# Mus musculus AKT-interacting protein (Aktip) [Q64362]

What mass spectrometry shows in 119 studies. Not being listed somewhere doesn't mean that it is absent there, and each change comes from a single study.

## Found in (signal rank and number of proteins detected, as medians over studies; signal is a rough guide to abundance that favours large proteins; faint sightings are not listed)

  oocytes and preimplantation embryos | rank 1300 of 2600 (1 study)
  oocytes | rank 1600 of 3700 (3 studies, 1200 to 2700)
  metaphase II oocytes | rank 1100 of 1600 (1 study)
  spinal cord stem cell cultures | rank 2000 of 4900 (1 study)
  skeletal muscle | rank 2100 of 5500 (2 studies, 1400 to 2800)
  dorsal root ganglion | rank 2700 of 8800 (2 studies, 2600 to 2700)
  late 2-cell embryo | rank 2200 of 5200 (2 studies, 2100 to 2300)
  2-cell embryo | rank 1500 of 2200 (1 study)
  full-grown oocytes | rank 1900 of 3800 (2 studies, 1800 to 2000)
  MII oocytes | rank 2300 of 5200 (3 studies, 1400 to 2700)
  quadriceps muscle | rank 2100 of 4200 (2 studies, 1800 to 2500)
  late 1-cell embryo | rank 2400 of 5200 (2 studies)
  1-cell embryo | rank 1700 of 2500 (1 study)
  NIH-3T3 cells | rank 2700 of 6200 (2 studies, 880 to 4600)
  mini-oocytes | rank 2800 of 6000 (1 study)
  cortical astrocytes | rank 2900 of 6500 (1 study)
  colon epithelial cells | rank 2700 of 4700 (1 study)
  testis | rank 3700 of 8900 (2 studies, 3700 to 3800)
  prefrontal cortex | rank 3100 of 6200 (1 study)
  primary neurons | rank 3900 of 9200 (1 study)
  hippocampal neurons | rank 3600 of 8000 (1 study)
  neural retina | rank 3200 of 6200 (2 studies, 3100 to 3300)
  hippocampal CA pyramidal cell layer | rank 2500 of 3800 (1 study)
  hypothalamus | rank 3400 of 6700 (2 studies, 3300 to 3600)
  dentate gyrus granule cell layer | rank 2600 of 3700 (1 study)
  lung neutrophils | rank 2700 of 4200 (1 study)
  nucleus pulposus | rank 2800 of 4300 (1 study)
  thoracic aorta | rank 3800 of 7900 (1 study)
  heart left ventricle | rank 3000 of 5100 (2 studies, 2900 to 3100)
  embryonic stem cells | rank 3700 of 7200 (3 studies, 3000 to 5000)
  kidney | rank 3600 of 6800 (9 studies, middle half 2400 to 3700)
  blood myeloid cells | rank 3400 of 6000 (1 study)
  retina | rank 3000 of 4600 (6 studies, 2000 to 3800)
  calvarial osteoblasts | rank 3100 of 4800 (1 study)
  cortical neurons | rank 3600 of 6500 (4 studies, 2600 to 3900)
  CGR8 cells | rank 3500 of 6000 (1 study)
  brain | rank 3700 of 6600 (17 studies, middle half 3100 to 4400)
  Hepa 1-6 cells | rank 4000 of 7800 (1 study)
  visceral adipose tissue | rank 4200 of 8700 (1 study)
  soleus muscle | rank 3200 of 5000 (2 studies, 3100 to 3300)
  nucleus accumbens | rank 3400 of 5400 (1 study)
  small intestine | rank 3800 of 6900 (1 study)
  subcutaneous adipose tissue | rank 4300 of 8700 (1 study)
  LM3 cells | rank 3500 of 5800 (1 study)
  striatum | rank 4000 of 7200 (4 studies, 3200 to 4400)
  kidney glomerulus | rank 4400 of 8800 (1 study)
  colon | rank 4600 of 9400 (2 studies, 3900 to 5400)
  lung fibroblasts | rank 4000 of 7100 (1 study)
  NSC-34 cells | rank 3900 of 6300 (1 study)
  muscle stem cells | rank 4000 of 6900 (1 study)
  liver | rank 4800 of 9600 (2 studies, 4300 to 5400)
  CD8+ T cells | rank 4300 of 7700 (1 study)
  cerebral cortex | rank 4100 of 7000 (4 studies, 2500 to 4700)
  glomeruli | rank 4900 of 9700 (1 study)
  midbrain | rank 3600 of 5100 (1 study)
  hippocampus | rank 3800 of 5800 (7 studies, 2700 to 4200)
  brown adipose tissue | rank 4500 of 7900 (1 study)
  primary myoblasts | rank 4000 of 6000 (1 study)
  pancreas | rank 4500 of 7400 (2 studies, 4200 to 4800)
  thalamus | rank 5300 of 8800 (1 study)
  kidney tubules | rank 4600 of 6600 (1 study)
  pancreatic islets | rank 5200 of 8500 (2 studies, 4500 to 5900)
  lung | rank 5300 of 8800 (4 studies, 3600 to 5400)
  embryonic fibroblasts | rank 4900 of 7200 (4 studies, 3700 to 5700)
  forebrain | rank 5100 of 7600 (1 study)

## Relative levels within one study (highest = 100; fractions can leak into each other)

  late 2-cell embryo 100, late 1-cell embryo 88, 8-cell embryo 87, MII oocytes 80, down to blastocyst 44
  kidney 100, brain 98, liver 48
  dorsal root ganglion 100, paw skin 56, dorsal spinal cord 52, sciatic nerve 34

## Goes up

  72 h of epiblast-like cell induction vs untreated — mouse embryonic stem cells (E14TG2a) differentiated towards epiblast-like cells — 1.5× (n=4)
  epiblast-like stem cells (72 h) vs 2iL ground state — mouse E14Tg2a embryonic stem cells — 1.6× (n=3)
  2iL to serum/LIF for 1 day vs 2iL — mouse E14Tg2a embryonic stem cells — 1.5× (n=3)
  2iL to serum/LIF for 3 days vs 2iL — mouse E14Tg2a embryonic stem cells — 1.8× (n=3)
  4 weeks vs 1 week of age — kidney of C57BL/6J mice — 1.6× (n=10)
  hepatocyte Tsc1 knockout vs wild type — livers of adult female mice after 24 h fasting — 1.6× (n=4)
  hepatocyte Tsc1 knockout with RagA GTP vs wild type — livers of adult female mice after 24 h fasting — 1.9× (n=4)
  old (24 months) vs young (3 months) — whole lung of C57BL/6 mice — quantified only in old (n=4)
  zygotene vs leptotene spermatocytes — sorted male germ cells from mouse testis — 1.6× (n=3)

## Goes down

  blastocyst vs full-grown oocyte — blastocysts from C57BL/6J female x PWK/PhJ male mice, cultured in vitro from 8-cell embryos vs full-grown oocytes of C57BL/6J female mice — quantified only in Full-grown oocyte (n=2)
  120 h vs 0 h — mouse embryonic stem cell-derived gastruloids — 1.8× (n=3)
  4F mini-oocytes (day 21) vs in vivo fully grown oocytes — oocyte-like cells (mini-oocytes) induced in culture from mouse embryonic stem cells vs fully grown oocytes collected from ovaries of mice — 1.6× (n=3)
  8F mini-oocytes (day 21) vs in vivo fully grown oocytes — oocyte-like cells (mini-oocytes) induced in culture from mouse embryonic stem cells vs fully grown oocytes collected from ovaries of mice — 1.7× (n=3)
  morula vs 8-cell embryo — mouse oocytes and preimplantation embryos — 1.5× (n=3)

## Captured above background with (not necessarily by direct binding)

  Advillin-Cre TurboID vs Cre-negative control, both given biotin water — streptavidin pull-downs from L3-L5 dorsal root ganglia of adult mice fed biotin water — 8.5× (n=8)

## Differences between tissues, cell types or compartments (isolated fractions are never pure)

  dorsal spinal cord vs dorsal root ganglia — Mus musculus — 1.9× lower (n=6)
  kidney vs liver, ZT10 — Mus musculus nuclear extract — 2.9× higher (n=3)
  liver vs brain — Mus musculus — 2.1× lower (n=2)

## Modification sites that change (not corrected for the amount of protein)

  S30 phosphorylation (Q64362): 32 °C vs 37 °C, both in 350 mOsm/l medium — quiescent primary lung fibroblasts from mice, grown to confluence in culture — 1.7× higher (n=2)